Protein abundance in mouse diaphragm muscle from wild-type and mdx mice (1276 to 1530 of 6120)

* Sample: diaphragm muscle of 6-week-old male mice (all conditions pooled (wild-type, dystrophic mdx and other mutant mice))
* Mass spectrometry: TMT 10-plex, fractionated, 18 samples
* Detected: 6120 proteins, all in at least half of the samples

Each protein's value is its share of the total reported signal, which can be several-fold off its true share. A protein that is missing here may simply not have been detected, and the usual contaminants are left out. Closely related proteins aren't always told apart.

Tyrosine-protein phosphatase non-receptor type 6 (Ptpn6) [P29351]: 0.015%; Rab GTPase-binding effector protein 1 (Rabep1) [O35551]: 0.015%; Dystroglycan 1 (Dag1) [Q62165]: 0.015%; Phosphatidylinositol 5-phosphate 4-kinase type-2 beta (Pip4k2b) [Q80XI4]: 0.015%; Plexin-B2 (Plxnb2) [B2RXS4]: 0.015%; 14-3-3 protein beta/alpha (Ywhab) [Q9CQV8]: 0.015%; Mitochondrial import inner membrane translocase subunit Tim13 (Timm13) [P62075]: 0.015%; Prothymosin alpha (Ptma) [P26350]: 0.015%; Endoplasmic reticulum junction formation protein lunapark (Lnpk) [Q7TQ95]: 0.015%; CCHC-type zinc finger nucleic acid binding protein (Cnbp) [P53996]: 0.015%; Protein phosphatase 1 regulatory subunit 7 (Ppp1r7) [Q3UM45]: 0.015%; Mesencephalic astrocyte-derived neurotrophic factor (Manf) [Q9CXI5]: 0.015%; Endoribonuclease LACTB2 (Lactb2) [Q99KR3]: 0.015%; Cytosolic 10-formyltetrahydrofolate dehydrogenase (Aldh1l1) [Q8R0Y6]: 0.015%; Transmembrane emp24 domain-containing protein 10 (Tmed10) [Q9D1D4]: 0.015%; Rab3 GTPase-activating protein catalytic subunit (Rab3gap1) [Q80UJ7]: 0.015%; Transmembrane emp24 domain-containing protein 2 (Tmed2) [Q9R0Q3]: 0.015%; Argininosuccinate lyase (Asl) [Q91YI0]: 0.015%; RNA-binding protein 25 (Rbm25) [B2RY56]: 0.015%; Complement component C9 (C9) [P06683]: 0.015%; Integrin alpha-1 (Itga1) [Q3V3R4]: 0.015%; Proteasome subunit beta type-1 (Psmb1) [O09061]: 0.015%; Adipocyte plasma membrane-associated protein (Apmap) [Q9D7N9]: 0.015%; Astrocytic phosphoprotein PEA-15 (Pea15) [Q62048]: 0.015%.
BAG family molecular chaperone regulator 1 (Bag1) [Q60739]: 0.015%; Complex I intermediate-associated protein 30, mitochondrial (Ndufaf1) [Q9CWX2]: 0.015%; Dehydrogenase/reductase SDR family member 7C (Dhrs7c) [Q8CHS7]: 0.015%; [Pyruvate dehydrogenase [acetyl-transferring]]-phosphatase 1, mitochondrial (Pdp1) [Q3UV70]: 0.015%; TAR DNA-binding protein 43 (Tardbp) [Q921F2]: 0.015%; Exocyst complex component 4 (Exoc4) [O35382]: 0.015%; Geranylgeranyl transferase type-2 subunit alpha (Rabggta) [Q9JHK4]: 0.015%; Hydroxyacylglutathione hydrolase, mitochondrial (Hagh) [Q99KB8]: 0.015%; Cell division cycle 5-like protein (Cdc5l) [Q6A068]: 0.015%; Transforming growth factor-beta-induced protein ig-h3 (Tgfbi) [P82198]: 0.015%; Ubiquinol-cytochrome c reductase complex assembly factor 2 (Uqcc2) [Q9CQY6]: 0.015%; D-glutamate cyclase, mitochondrial (Dglucy) [Q8BH86]: 0.015%; Microtubule-associated protein RP/EB family member 1 (Mapre1) [Q61166]: 0.015%; Pinin (Pnn) [O35691]: 0.015%; Metaxin-1 (Mtx1) [P47802]: 0.015%; Xaa-Pro aminopeptidase 1 (Xpnpep1) [Q6P1B1]: 0.015%; Histone H3.3 (H3-3a/H3-5) [P84244]: 0.015%; Eukaryotic initiation factor 4A-III (Eif4a3) [Q91VC3]: 0.015%; (E3-independent) E2 ubiquitin-conjugating enzyme UBE2O (Ube2o) [Q6ZPJ3]: 0.015%; Sarcoplasmic/endoplasmic reticulum calcium ATPase 3 (Atp2a3) [Q64518]: 0.015%; Alpha-adducin (Add1) [Q9QYC0]: 0.015%; Spermine synthase (Sms) [P97355]: 0.015%; Zinc finger CCCH domain-containing protein 15 (Zc3h15) [Q3TIV5]: 0.015%; Filamin A-interacting protein 1-like (Filip1l) [Q6P6L0]: 0.015%.
Eukaryotic translation initiation factor 4H (Eif4h) [Q9WUK2]: 0.015%; Junction plakoglobin (Jup) [Q02257]: 0.015%; Acyl-coenzyme A thioesterase 13 (Acot13) [Q9CQR4]: 0.015%; Nuclear pore complex protein Nup133 (Nup133) [Q8R0G9]: 0.015%; NADH dehydrogenase [ubiquinone] 1 alpha subcomplex assembly factor 4 (Ndufaf4) [Q9D1H6]: 0.015%; Small ribosomal subunit protein mS31 (Mrps31) [Q61733]: 0.015%; NADH dehydrogenase [ubiquinone] 1 alpha subcomplex subunit 3 (Ndufa3) [Q9CQ91]: 0.015%; Golgi resident protein GCP60 (Acbd3) [Q8BMP6]: 0.015%; NLR family member X1 (Nlrx1) [Q3TL44]: 0.015%; Tumor protein D54 (Tpd52l2) [Q9CYZ2]: 0.015%; FH1/FH2 domain-containing protein 1 (Fhod1) [Q6P9Q4]: 0.015%; Actin-related protein 2 (Actr2) [P61161]: 0.015%; Fascin (Fscn1) [Q61553]: 0.015%; Prostacyclin synthase (Ptgis) [O35074]: 0.015%; Small ribosomal subunit protein mS35 (Mrps35) [Q8BJZ4]: 0.014%; Adenosine 5'-monophosphoramidase HINT1 (Hint1) [P70349]: 0.014%; COP9 signalosome complex subunit 1 (Gps1) [Q99LD4]: 0.014%; MAP kinase-activated protein kinase 2 (Mapkapk2) [P49138]: 0.014%; ATP-dependent RNA helicase DHX15 (Dhx15) [O35286]: 0.014%; Endothelial differentiation-related factor 1 (Edf1) [Q9JMG1]: 0.014%; CCA tRNA nucleotidyltransferase 1, mitochondrial (Trnt1) [Q8K1J6]: 0.014%; Kinesin light chain 4 (Klc4) [Q9DBS5]: 0.014%; Nck-associated protein 1 (Nckap1) [P28660]: 0.014%; Protein mono-ADP-ribosyltransferase PARP3 (Parp3) [Q3ULW8]: 0.014%.
Succinate-semialdehyde dehydrogenase, mitochondrial (Aldh5a1) [Q8BWF0]: 0.014%; UMP-CMP kinase (Cmpk1) [Q9DBP5]: 0.014%; Adapter Sh3bgrl (Sh3bgrl) [Q9JJU8]: 0.014%; Vacuolar protein sorting-associated protein 26A (Vps26a) [P40336]: 0.014%; Protein phosphatase 1A (Ppm1a) [P49443]: 0.014%; Striatin-3 (Strn3) [Q9ERG2]: 0.014%; Protein FAM136A (Fam136a) [Q9CR98]: 0.014%; Glucosidase 2 subunit beta (Prkcsh) [O08795]: 0.014%; AFG1-like ATPase (Afg1l) [Q3V384]: 0.014%; Septin-8 (Septin8) [Q8CHH9]: 0.014%; Collagen alpha-1(III) chain (Col3a1) [P08121]: 0.014%; Synaptophysin-like protein 2 (Sypl2) [O89104]: 0.014%; MICOS complex subunit Mic26 (Apoo) [Q9DCZ4]: 0.014%; CYFIP-related Rac1 interactor B (Cyrib) [Q921M7]: 0.014%; Ribosyldihydronicotinamide dehydrogenase [quinone] (Nqo2) [Q9JI75]: 0.014%; Formin-like protein 1 (Fmnl1) [Q9JL26]: 0.014%; Eukaryotic translation initiation factor 1A, X-chromosomal (Eif1ax) [Q8BMJ3]: 0.014%; Polyribonucleotide nucleotidyltransferase 1, mitochondrial (Pnpt1) [Q8K1R3]: 0.014%; Transcription elongation factor A protein 1 (Tcea1) [P10711]: 0.014%; Aldose reductase-related protein 2 (Akr1b8) [P45377]: 0.014%; Heat shock protein beta-8 (Hspb8) [Q9JK92]: 0.014%; SUMO-activating enzyme subunit 2 (Uba2) [Q9Z1F9]: 0.014%; Coronin-7 (Coro7) [Q9D2V7]: 0.014%; FK506-binding protein 15 (Fkbp15) [Q6P9Q6]: 0.014%.
Coiled-coil domain-containing protein 93 (Ccdc93) [Q7TQK5]: 0.014%; Mitochondrial potassium channel ATP-binding subunit (Abcb8) [Q9CXJ4]: 0.014%; Alpha-1-antitrypsin 1-5 (Serpina1e) [Q00898]: 0.014%; Ras-related GTP-binding protein C (Rragc) [Q99K70]: 0.014%; Malonyl-CoA decarboxylase, mitochondrial (Mlycd) [Q99J39]: 0.014%; GRIP and coiled-coil domain-containing protein 2 (Gcc2) [Q8CHG3]: 0.014%; Heat shock 70 kDa protein 12B (Hspa12b) [Q9CZJ2]: 0.014%; Pericentriolar material 1 protein (Pcm1) [Q9R0L6]: 0.014%; Rho guanine nucleotide exchange factor 7 (Arhgef7) [Q9ES28]: 0.014%; Malectin (Mlec) [Q6ZQI3]: 0.014%; Beta-hexosaminidase subunit beta (Hexb) [P20060]: 0.014%; Elongation factor Ts, mitochondrial (Tsfm) [Q9CZR8]: 0.014%; 3-ketoacyl-CoA thiolase A, peroxisomal (Acaa1a/Acaa1b) [Q921H8]: 0.014%; Phenylalanine--tRNA ligase alpha subunit (Farsa) [Q8C0C7]: 0.014%; Prefoldin subunit 2 (Pfdn2) [O70591]: 0.014%; Eukaryotic translation initiation factor 4E (Eif4e) [P63073]: 0.014%; Large ribosomal subunit protein eL30 (Rpl30) [P62889]: 0.014%; Cytochrome c oxidase subunit 1 (Mtco1) [P00397]: 0.014%; Endoplasmic reticulum resident protein 29 (Erp29) [P57759]: 0.014%; Smoothelin (Smtn) [Q921U8]: 0.014%; 5'-AMP-activated protein kinase catalytic subunit alpha-1 (Prkaa1) [Q5EG47]: 0.014%; Transcription factor BTF3 (Btf3) [Q64152]: 0.014%; Phenylalanine--tRNA ligase beta subunit (Farsb) [Q9WUA2]: 0.014%; Cell surface glycoprotein MUC18 (Mcam) [Q8R2Y2]: 0.014%.
Large ribosomal subunit protein uL30 (Rpl7) [P14148]: 0.014%; Protein phosphatase 3 catalytic subunit alpha (Ppp3ca) [P63328]: 0.014%; Rab GTPase-activating protein 1 (Rabgap1) [A2AWA9]: 0.014%; Large ribosomal subunit protein mL41 (Mrpl41) [Q9CQN7]: 0.014%; Delta-aminolevulinic acid dehydratase (Alad) [P10518]: 0.014%; Very-long-chain enoyl-CoA reductase (Tecr) [Q9CY27]: 0.014%; Vitronectin (Vtn) [P29788]: 0.014%; Protein S100-A6 (S100a6) [P14069]: 0.014%; Small ribosomal subunit protein uS7 (Rps5) [P97461]: 0.014%; Calcyclin-binding protein (Cacybp) [Q9CXW3]: 0.014%; Retinol-binding protein 1 (Rbp1) [Q00915]: 0.014%; Thioredoxin reductase 2, mitochondrial (Txnrd2) [Q9JLT4]: 0.014%; GRIP1-associated protein 1 (Gripap1) [Q8VD04]: 0.014%; Serine/threonine-protein kinase WNK1 (Wnk1) [P83741]: 0.014%; C-terminal-binding protein 1 (Ctbp1) [O88712]: 0.014%; F-actin-capping protein subunit alpha-1 (Capza1) [P47753]: 0.014%; NADH dehydrogenase [ubiquinone] 1 beta subcomplex subunit 4 (Ndufb4) [Q9CQC7]: 0.014%; Cytochrome c oxidase subunit 7C, mitochondrial (Cox7c) [P17665]: 0.014%; Phosphorylase b kinase gamma catalytic chain, skeletal muscle/heart isoform (Phkg1) [P07934]: 0.014%; Mitochondrial-processing peptidase subunit beta (Pmpcb) [Q9CXT8]: 0.014%; Enhancer of mRNA-decapping protein 4 (Edc4) [Q3UJB9]: 0.014%; Drebrin-like protein (Dbnl) [Q62418]: 0.014%; Mitochondrial potassium channel (Ccdc51) [Q3URS9]: 0.014%; ADP-ribosylation factor 1 (Arf1/Arf3) [P84078]: 0.014%.
Signal transducer and activator of transcription 5B (Stat5b) [P42232]: 0.014%; Large ribosomal subunit protein mL46 (Mrpl46) [Q9EQI8]: 0.014%; Transthyretin (Ttr) [P07309]: 0.014%; Medium-chain acyl-CoA ligase ACSF2, mitochondrial (Acsf2) [Q8VCW8]: 0.014%; D-dopachrome decarboxylase (Ddt) [O35215]: 0.014%; NADH dehydrogenase [ubiquinone] 1 alpha subcomplex assembly factor 2 (Ndufaf2) [Q59J78]: 0.014%; Ribosome maturation protein SBDS (Sbds) [P70122]: 0.014%; Peripherin (Prph) [P15331]: 0.014%; ATP-dependent Clp protease proteolytic subunit, mitochondrial (Clpp) [O88696]: 0.014%; Xaa-Pro dipeptidase (Pepd) [Q11136]: 0.014%; Phosphatidylinositol 3-kinase regulatory subunit alpha (Pik3r1) [P26450]: 0.014%; Protein-cysteine N-palmitoyltransferase HHAT-like protein (Hhatl) [Q9D1G3]: 0.014%; Starch-binding domain-containing protein 1 (Stbd1) [Q8C7E7]: 0.014%; Dystrobrevin alpha (Dtna) [Q9D2N4]: 0.014%; Nicotinamide/nicotinic acid mononucleotide adenylyltransferase 3 (Nmnat3) [Q99JR6]: 0.014%; Cysteine and histidine-rich domain-containing protein 1 (Chordc1) [Q9D1P4]: 0.014%; Sulfide:quinone oxidoreductase, mitochondrial (Sqor) [Q9R112]: 0.014%; Ras GTPase-activating protein-binding protein 1 (G3bp1) [P97855]: 0.014%; Glutamine synthetase (Glul) [P15105]: 0.014%; Cytoplasmic dynein 1 light intermediate chain 2 (Dync1li2) [Q6PDL0]: 0.014%; Periaxin (Prx) [O55103]: 0.014%; Xaa-Arg dipeptidase (Pm20d2) [A3KG59]: 0.013%; Signal recognition particle receptor subunit beta (Srprb) [P47758]: 0.013%; Prolyl endopeptidase-like (Prepl) [Q8C167]: 0.013%.
17S U2 SnRNP complex component HTATSF1 (Htatsf1) [Q8BGC0]: 0.013%; von Willebrand factor (Vwf) [Q8CIZ8]: 0.013%; Threonine--tRNA ligase 2, cytoplasmic (Tars3) [Q8BLY2]: 0.013%; Histone H1.5 (H1-5) [P43276]: 0.013%; Growth factor receptor-bound protein 2 (Grb2) [Q60631]: 0.013%; Hippocalcin-like protein 1 (Hpcal1) [P62748]: 0.013%; Indolethylamine N-methyltransferase (Inmt) [P40936]: 0.013%; Fermitin family homolog 3 (Fermt3) [Q8K1B8]: 0.013%; Atlastin-3 (Atl3) [Q91YH5]: 0.013%; Polymerase delta-interacting protein 2 (Poldip2) [Q91VA6]: 0.013%; Mitochondrial disaggregase (Clpb) [Q60649]: 0.013%; Guanine nucleotide-binding protein G(q) subunit alpha (Gnaq) [P21279]: 0.013%; SWI/SNF-related matrix-associated actin-dependent regulator of chromatin subfamily A member 4 (Smarca4) [Q3TKT4]: 0.013%; NADH dehydrogenase [ubiquinone] iron-sulfur protein 5 (Ndufs5) [Q99LY9]: 0.013%; Tripartite motif-containing protein 54 (Trim54) [Q9ERP3]: 0.013%; Large ribosomal subunit protein uL11 (Rpl12) [P35979]: 0.013%; Na(+)/H(+) exchange regulatory cofactor NHE-RF1 (Nherf1) [P70441]: 0.013%; Mitogen-activated protein kinase 14 (Mapk14) [P47811]: 0.013%; Peroxisomal biogenesis factor 19 (Pex19) [Q8VCI5]: 0.013%; Choline transporter-like protein 2 (Slc44a2) [Q8BY89]: 0.013%; Coiled-coil domain-containing protein 90B, mitochondrial (Ccdc90b) [Q8C3X2]: 0.013%; Pre-mRNA-processing factor 40 homolog A (Prpf40a) [Q9R1C7]: 0.013%; Exosome RNA helicase MTR4 (Mtrex) [Q9CZU3]: 0.013%; Argininosuccinate synthase (Ass1) [P16460]: 0.013%.
4-trimethylaminobutyraldehyde dehydrogenase (Aldh9a1) [Q9JLJ2]: 0.013%; Exopolyphosphatase PRUNE1 (Prune1) [Q8BIW1]: 0.013%; Small glutamine-rich tetratricopeptide repeat-containing protein alpha (Sgta) [Q8BJU0]: 0.013%; Paxillin (Pxn) [Q8VI36]: 0.013%; N-acetylated-alpha-linked acidic dipeptidase 2 (Naalad2) [Q9CZR2]: 0.013%; Protein DEK (Dek) [Q7TNV0]: 0.013%; PGC-1 and ERR-induced regulator in muscle protein 1 (Perm1) [Q149B8]: 0.013%; Splicing factor 3A subunit 3 (Sf3a3) [Q9D554]: 0.013%; 26S proteasome non-ATPase regulatory subunit 14 (Psmd14) [O35593]: 0.013%; Protein phosphatase 1G (Ppm1g) [Q61074]: 0.013%; Choline-phosphate cytidylyltransferase A (Pcyt1a) [P49586]: 0.013%; Hydroxyacid-oxoacid transhydrogenase, mitochondrial (Adhfe1) [Q8R0N6]: 0.013%; RNA-binding protein Raly (Raly) [Q64012]: 0.013%; Bcl-2-like protein 13 (Bcl2l13) [P59017]: 0.013%; 3'(2'),5'-bisphosphate nucleotidase 1 (Bpnt1) [Q9Z0S1]: 0.013%; Large ribosomal subunit protein uL1m (Mrpl1) [Q99N96]: 0.013%; Damage-control phosphatase ARMT1 (Armt1) [A6H630]: 0.013%; Golgin subfamily A member 5 (Golga5) [Q9QYE6]: 0.013%; Serine/threonine/tyrosine-interacting-like protein 2 (Styxl2) [Q148W8]: 0.013%; Dehydrogenase/reductase SDR family member 11 (Dhrs11) [Q3U0B3]: 0.013%; Proteasome subunit beta type-3 (Psmb3) [Q9R1P1]: 0.013%; Acyl-protein thioesterase 1 (Lypla1) [P97823]: 0.013%; Golgin subfamily A member 2 (Golga2) [Q921M4]: 0.013%; SNW domain-containing protein 1 (Snw1) [Q9CSN1]: 0.013%.
Transcriptional activator protein Pur-alpha (Pura) [P42669]: 0.013%; Plasma protease C1 inhibitor (Serping1) [P97290]: 0.013%; Homer protein homolog 1 (Homer1) [Q9Z2Y3]: 0.013%; CD2-associated protein (Cd2ap) [Q9JLQ0]: 0.013%; DnaJ homolog subfamily C member 2 (Dnajc2) [P54103]: 0.013%; Glyoxylate reductase/hydroxypyruvate reductase (Grhpr) [Q91Z53]: 0.013%; Coactosin-like protein (Cotl1) [Q9CQI6]: 0.013%; Monofunctional C1-tetrahydrofolate synthase, mitochondrial (Mthfd1l) [Q3V3R1]: 0.013%; Inositol 1,4,5-trisphosphate-gated calcium channel ITPR1 (Itpr1) [P11881]: 0.013%; Ecto-ADP-ribosyltransferase 3 (Art3) [Q8R2G4]: 0.013%; Crk-like protein (Crkl) [P47941]: 0.013%; Large proline-rich protein BAG6 (Bag6) [Q9Z1R2]: 0.013%; Small ribosomal subunit protein eS12 (Rps12) [P63323]: 0.013%; GDH/6PGL endoplasmic bifunctional protein (H6pd) [Q8CFX1]: 0.013%; Protein phosphatase 1 regulatory subunit 12C (Ppp1r12c) [Q3UMT1]: 0.013%; Acid ceramidase (Asah1) [Q9WV54]: 0.013%; OCIA domain-containing protein 1 (Ociad1) [Q9CRD0]: 0.013%; COP9 signalosome complex subunit 3 (Cops3) [O88543]: 0.013%; Charged multivesicular body protein 4b (Chmp4b) [Q9D8B3]: 0.013%; Guanylate cyclase soluble subunit beta-1 (Gucy1b1) [O54865]: 0.013%; Perilipin-5 (Plin5) [Q8BVZ1]: 0.013%; Glycogenin-1 (Gyg1) [Q9R062]: 0.013%; Glutaminase kidney isoform, mitochondrial (Gls) [D3Z7P3]: 0.013%; NADH dehydrogenase [ubiquinone] 1 beta subcomplex subunit 3 (Ndufb3) [Q9CQZ6]: 0.013%.
Programmed cell death protein 5 (Pdcd5) [P56812]: 0.013%; Protein transport protein Sec16A (Sec16a) [E9QAT4]: 0.013%; AP-3 complex subunit beta-1 (Ap3b1) [Q9Z1T1]: 0.013%; UDP-N-acetylglucosamine--peptide N-acetylglucosaminyltransferase 110 kDa subunit (Ogt) [Q8CGY8]: 0.013%; ADP-ribosylhydrolase ARH1 (Adprh) [P54923]: 0.013%; Prostaglandin reductase-3 (Ptgr3) [Q8BGC4]: 0.013%; 26S proteasome non-ATPase regulatory subunit 7 (Psmd7) [P26516]: 0.013%; Fibromodulin (Fmod) [P50608]: 0.013%; KH domain-containing, RNA-binding, signal transduction-associated protein 1 (Khdrbs1) [Q60749]: 0.013%; Large ribosomal subunit protein mL65 (Mrps30) [Q9D0G0]: 0.013%; Myotrophin (Mtpn) [P62774]: 0.013%; V-type proton ATPase subunit C 1 (Atp6v1c1) [Q9Z1G3]: 0.013%; MAP7 domain-containing protein 1 (Map7d1) [A2AJI0]: 0.013%; Cytochrome c oxidase subunit 7A1, mitochondrial (Cox7a1) [P56392]: 0.013%; Brefeldin A-inhibited guanine nucleotide-exchange protein 2 (Arfgef2) [A2A5R2]: 0.013%.